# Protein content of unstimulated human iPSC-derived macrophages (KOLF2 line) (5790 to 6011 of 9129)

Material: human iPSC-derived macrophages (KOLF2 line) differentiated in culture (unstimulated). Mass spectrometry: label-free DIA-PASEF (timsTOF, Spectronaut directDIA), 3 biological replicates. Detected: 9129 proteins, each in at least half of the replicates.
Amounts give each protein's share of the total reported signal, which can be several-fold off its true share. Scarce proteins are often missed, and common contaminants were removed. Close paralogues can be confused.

rank	gene	name	amount (ppm)
5790	ESF1	ESF1 homolog	12
5791	CXorf38	Uncharacterized protein CXorf38	12
5792	TADA3	Transcriptional adapter 3	12
5793	EDEM2	ER degradation-enhancing alpha-mannosidase-like protein 2	12
5794	TMEM243	Transmembrane protein 243	12
5795	RCAN1	Calcipressin-1	12
5796	RNF181	E3 ubiquitin-protein ligase RNF181	12
5797	VHL	von Hippel-Lindau disease tumor suppressor	12
5798	DPY19L3	Protein C-mannosyl-transferase DPY19L3	12
5799	ZCCHC17	Zinc finger CCHC domain-containing protein 17	12
5800	TFPI2	Tissue factor pathway inhibitor 2	12
5801	SEC14L1	SEC14-like protein 1	12
5802	SUN1	SUN domain-containing protein 1	12
5803	LETMD1	LETM1 domain-containing protein 1	12
5804	OXNAD1	Oxidoreductase NAD-binding domain-containing protein 1	12
5805	METTL3	N(6)-adenosine-methyltransferase catalytic subunit METTL3	12
5806	TCEAL5/TCEAL3	Transcription elongation factor A protein-like 5	12
5807	TUT1	Speckle targeted PIP5K1A-regulated poly(A) polymerase	12
5808	TELO2	Telomere length regulation protein TEL2 homolog	12
5809	KCTD18	BTB/POZ domain-containing protein KCTD18	12
5810	ABHD6	Monoacylglycerol lipase ABHD6	12
5811	RTN2	Reticulon-2	12
5812	LENG8	Leukocyte receptor cluster member 8	12
5813	MCOLN1	Mucolipin-1	12
5814	CYBRD1	Plasma membrane ascorbate-dependent reductase CYBRD1	12
5815	XIAP	E3 ubiquitin-protein ligase XIAP	12
5816	TAF10	Transcription initiation factor TFIID subunit 10	12
5817	CUTC	Copper homeostasis protein cutC homolog	12
5818	ZBTB4	Zinc finger and BTB domain-containing protein 4	12
5819	HUS1	Checkpoint protein HUS1	12
5820	CDKN1A	Cyclin-dependent kinase inhibitor 1	12
5821	DNAJB14	DnaJ homolog subfamily B member 14	12
5822	FOXK1	Forkhead box protein K1	12
5823	RMND5A	E3 ubiquitin-protein transferase RMND5A	12
5824	CHCHD4	Mitochondrial intermembrane space import and assembly protein 40	12
5825	MEF2D	Myocyte-specific enhancer factor 2D	12
5826	LIN54	Protein lin-54 homolog	12
5827	NIPA1	Magnesium transporter NIPA1	12
5828	CRTC2	CREB-regulated transcription coactivator 2	12
5829	DNTTIP1	Deoxynucleotidyltransferase terminal-interacting protein 1	12
5830	AKAP11	A-kinase anchor protein 11	12
5831	SYCP3	Synaptonemal complex protein 3	12
5832	SSBP3	Single-stranded DNA-binding protein 3	12
5833	UBAP2	Ubiquitin-associated protein 2	12
5834	MTMR4	Phosphatidylinositol-3,5-bisphosphate 3-phosphatase MTMR4	12
5835	ZNF629	Zinc finger protein 629	12
5836	TRMT5	tRNA (guanine(37)-N(1))-methyltransferase	12
5837	ADGRE1	Adhesion G protein-coupled receptor E1	12
5838	ZBTB40	Zinc finger and BTB domain-containing protein 40	12
5839	ELL2	RNA polymerase II elongation factor ELL2	12
5840	TM2D3	TM2 domain-containing protein 3	12
5841	PHF8	Histone lysine demethylase PHF8	12
5842	RSAD2	S-adenosylmethionine-dependent nucleotide dehydratase RSAD2	12
5843	MED17	Mediator of RNA polymerase II transcription subunit 17	12
5844	HERPUD1	Homocysteine-responsive endoplasmic reticulum-resident ubiquitin-like domain member 1 protein	12
5845	TDP2	Tyrosyl-DNA phosphodiesterase 2	12
5846	RSRC2	Arginine/serine-rich coiled-coil protein 2	12
5847	FAM118B	Protein FAM118B	12
5848	FN3K	Fructosamine-3-kinase	12
5849	CDPF1	Cysteine-rich DPF motif domain-containing protein 1	12
5850	VPS51	Vacuolar protein sorting-associated protein 51 homolog	12
5851	USP34	Ubiquitin carboxyl-terminal hydrolase 34	12
5852	ZNF280C	Zinc finger protein 280C	12
5853	NFXL1	NF-X1-type zinc finger protein NFXL1	12
5854	TIMP3	Metalloproteinase inhibitor 3	12
5855	CTSO	Cathepsin O	12
5856	FLI1	Friend leukemia integration 1 transcription factor	12
5857	CTTNBP2	Cortactin-binding protein 2	12
5858	ATG4C	Cysteine protease ATG4C	12
5859	C1orf198	Uncharacterized protein C1orf198	12
5860	CISD3	CDGSH iron-sulfur domain-containing protein 3, mitochondrial	12
5861	PPM1H	Protein phosphatase 1H	12
5862	LARP4	La-related protein 4	12
5863	IL1RN	Interleukin-1 receptor antagonist protein	12
5864	ABAT	4-aminobutyrate aminotransferase, mitochondrial	11
5865	LOXL2	Lysyl oxidase homolog 2	11
5866	GNL2	Nucleolar GTP-binding protein 2	11
5867	PANK2	Pantothenate kinase 2, mitochondrial	11
5868	DMAP1	DNA methyltransferase 1-associated protein 1	11
5869	ENTPD4	Ectonucleoside triphosphate diphosphohydrolase 4	11
5870	PLEKHJ1	Pleckstrin homology domain-containing family J member 1	11
5871	DVL1	Segment polarity protein dishevelled homolog DVL-1	11
5872	TJP1	Tight junction protein 1	11
5873	SLC26A2	Sulfate transporter	11
5874	MIS12	Protein MIS12 homolog	11
5875	CWC25	Pre-mRNA-splicing factor CWC25 homolog	11
5876	LMBRD2	G-protein coupled receptor-associated protein LMBRD2	11
5877	COL4A5	Collagen alpha-5(IV) chain	11
5878	DHX57	Putative ATP-dependent RNA helicase DHX57	11
5879	MECP2	Methyl-CpG-binding protein 2	11
5880	RNF25	E3 ubiquitin-protein ligase RNF25	11
5881	EMB	Embigin	11
5882	CWC15	Spliceosome-associated protein CWC15 homolog	11
5883	NEMP1	Nuclear envelope integral membrane protein 1	11
5884	DTD1	D-aminoacyl-tRNA deacylase 1	11
5885	KIF22	Kinesin-like protein KIF22	11
5886	INO80B	INO80 complex subunit B	11
5887	IPO8	Importin-8	11
5888	APTX	Aprataxin	11
5889	SCIMP	SLP adapter and CSK-interacting membrane protein	11
5890	CTDSP1	Carboxy-terminal domain RNA polymerase II polypeptide A small phosphatase 1	11
5891	SMARCD1	SWI/SNF-related matrix-associated actin-dependent regulator of chromatin subfamily D member 1	11
5892	TANC2	Protein TANC2	11
5893	POTEKP	Putative beta-actin-like protein 3	11
5894	HPF1	Histone PARylation factor 1	11
5895	HELZ2	3'-5' exoribonuclease HELZ2	11
5896	PANK3	Pantothenate kinase 3	11
5897	SRA1	Steroid receptor RNA activator 1	11
5898	MYO1H	Unconventional myosin-Ih	11
5899	WTAP	Pre-mRNA-splicing regulator WTAP	11
5900	MGAT4B	Alpha-1,3-mannosyl-glycoprotein 4-beta-N-acetylglucosaminyltransferase B	11
5901	CLP1	Polyribonucleotide 5'-hydroxyl-kinase Clp1	11
5902	CD320	CD320 antigen	11
5903	RAB27A	Ras-related protein Rab-27A	11
5904	ARL14EP	ARL14 effector protein	11
5905	DDAH1	N(G),N(G)-dimethylarginine dimethylaminohydrolase 1	11
5906	CDC42SE1	CDC42 small effector protein 1	11
5907	CXXC1	CXXC-type zinc finger protein 1	11
5908	KCTD1	BTB/POZ domain-containing protein KCTD1	11
5909	AKNA	Microtubule organization protein AKNA	11
5910	DCP2	m7GpppN-mRNA hydrolase	11
5911	GATAD2B	Transcriptional repressor p66-beta	11
5912	ANGEL2	Protein angel homolog 2	11
5913	TCAF1	TRPM8 channel-associated factor 1	11
5914	CEBPZOS	Protein CEBPZOS	11
5915	NOL10	Nucleolar protein 10	11
5916	RRAGD	Ras-related GTP-binding protein D	11
5917	PATJ	InaD-like protein	11
5918	USP48	Ubiquitin carboxyl-terminal hydrolase 48	11
5919	STK16	Serine/threonine-protein kinase 16	11
5920	FNBP1L	Formin-binding protein 1-like	11
5921	CYP4V2	Cytochrome P450 4V2	11
5922	DNMT3A	DNA (cytosine-5)-methyltransferase 3A	11
5923	GTF2B	Transcription initiation factor IIB	11
5924	CD1C	T-cell surface glycoprotein CD1c	11
5925	UBE2Q1	Ubiquitin-conjugating enzyme E2 Q1	11
5926	ACTR5	Actin-related protein 5	11
5927	RNF185	E3 ubiquitin-protein ligase RNF185	11
5928	SDHAF2	Succinate dehydrogenase assembly factor 2, mitochondrial	11
5929	YTHDF1	YTH domain-containing family protein 1	11
5930	SOS2	Son of sevenless homolog 2	11
5931	NFKBIE	NF-kappa-B inhibitor epsilon	11
5932	MIF4GD	MIF4G domain-containing protein	11
5933	TRIM59	Tripartite motif-containing protein 59	11
5934	TRAF3	TNF receptor-associated factor 3	11
5935	CNNM4	Metal transporter CNNM4	11
5936	ZFY/ZFX	Zinc finger Y-chromosomal protein	11
5937	SUZ12	Polycomb protein SUZ12	11
5938	ITM2C	Integral membrane protein 2C	11
5939	CCRL2	C-C chemokine receptor-like 2	11
5940	ALKBH8	tRNA (carboxymethyluridine(34)-5-O)-methyltransferase ALKBH8	11
5941	CHMP2A	Charged multivesicular body protein 2a	11
5942	CRMP1	Dihydropyrimidinase-related protein 1	11
5943	GTF2H1	General transcription factor IIH subunit 1	11
5944	PHLDB2	Pleckstrin homology-like domain family B member 2	11
5945	RPRD2	Regulation of nuclear pre-mRNA domain-containing protein 2	11
5946	ATE1	Arginyl-tRNA--protein transferase 1	11
5947	RSBN1L	Lysine-specific demethylase RSBN1L	11
5948	PHIP	PH-interacting protein	11
5949	TWNK	Twinkle mtDNA helicase	11
5950	DNASE1L1	Deoxyribonuclease-1-like 1	11
5951	TARBP1	tRNA (guanosine(18)-2'-O)-methyltransferase TARBP1	11
5952	MKRN1	E3 ubiquitin-protein ligase makorin-1	11
5953	MED30	Mediator of RNA polymerase II transcription subunit 30	11
5954	SETDB2	Histone-lysine N-methyltransferase SETDB2	11
5955	IDNK	Probable gluconokinase	11
5956	GNB1L	Guanine nucleotide-binding protein subunit beta-like protein 1	11
5957	SIRT3	NAD-dependent protein deacetylase sirtuin-3, mitochondrial	11
5958	ZSCAN26	Zinc finger and SCAN domain-containing protein 26	11
5959	VPS72	Vacuolar protein sorting-associated protein 72 homolog	11
5960	ZNF511	Zinc finger protein 511	11
5961	SGMS1	Phosphatidylcholine:ceramide cholinephosphotransferase 1	11
5962	TIMP2	Metalloproteinase inhibitor 2	11
5963	ABITRAM	Protein Abitram	11
5964	TXNL4B	Thioredoxin-like protein 4B	11
5965	PLSCR3	Phospholipid scramblase 3	11
5966	DDX11	ATP-dependent DNA helicase DDX11	11
5967	MLLT1	Protein ENL	11
5968	PRMT3	Protein arginine N-methyltransferase 3	11
5969	GCAT	2-amino-3-ketobutyrate coenzyme A ligase, mitochondrial	11
5970	BUD23	18S rRNA (guanine-N(7))-methyltransferase	11
5971	CNNM3	Metal transporter CNNM3	11
5972	DDX59	Probable ATP-dependent RNA helicase DDX59	11
5973	NAA16	N-alpha-acetyltransferase 16, NatA auxiliary subunit	11
5974	FNIP2	Folliculin-interacting protein 2	11
5975	NAA20	N-alpha-acetyltransferase 20	11
5976	TBC1D22B	TBC1 domain family member 22B	11
5977	ZNF598	E3 ubiquitin-protein ligase ZNF598	11
5978	SUPT20H	Transcription factor SPT20 homolog	11
5979	ZNF609	Zinc finger protein 609	11
5980	DPH1	2-(3-amino-3-carboxypropyl)histidine synthase subunit 1	11
5981	ARAF	Serine/threonine-protein kinase A-Raf	11
5982	ANKIB1	Ankyrin repeat and IBR domain-containing protein 1	11
5983	PMS2P11	Putative postmeiotic segregation increased 2-like protein 11	11
5984	MAD2L1BP	MAD2L1-binding protein	11
5985	BTN2A1	Butyrophilin subfamily 2 member A1	11
5986	CHKA	Choline kinase alpha	11
5987	SLC29A1	Equilibrative nucleoside transporter 1	11
5988	DNAH8	Dynein axonemal heavy chain 8	11
5989	HSPG2	Basement membrane-specific heparan sulfate proteoglycan core protein	11
5990	DHX33	ATP-dependent RNA helicase DHX33	11
5991	RBM23	Probable RNA-binding protein 23	11
5992	ZFYVE1	Zinc finger FYVE domain-containing protein 1	11
5993	POU2F1	POU domain, class 2, transcription factor 1	11
5994	CTDP1	RNA polymerase II subunit A C-terminal domain phosphatase	11
5995	MPHOSPH6	M-phase phosphoprotein 6	11
5996	MLKL	Mixed lineage kinase domain-like protein	11
5997	C2CD2L	Phospholipid transfer protein C2CD2L	11
5998	GLT8D1	Glycosyltransferase 8 domain-containing protein 1	11
5999	TMEM9B	Transmembrane protein 9B	11
6000	FBXL18	F-box/LRR-repeat protein 18	11
6001	SEPTIN10	Septin-10	11
6002	GSK3A	Glycogen synthase kinase-3 alpha	11
6003	COQ4	Ubiquinone biosynthesis protein COQ4 homolog, mitochondrial	11
6004	DRG2	Developmentally-regulated GTP-binding protein 2	11
6005	MRPS10	Small ribosomal subunit protein uS10m	11
6006	IRAG2	Inositol 1,4,5-triphosphate receptor associated 2	11
6007	GLMN	Glomulin	11
6008	TLE1	Transducin-like enhancer protein 1	11
6009	GPR183	G-protein coupled receptor 183	11
6010	POLR3B	DNA-directed RNA polymerase III subunit RPC2	11
6011	FSTL1	Follistatin-related protein 1	11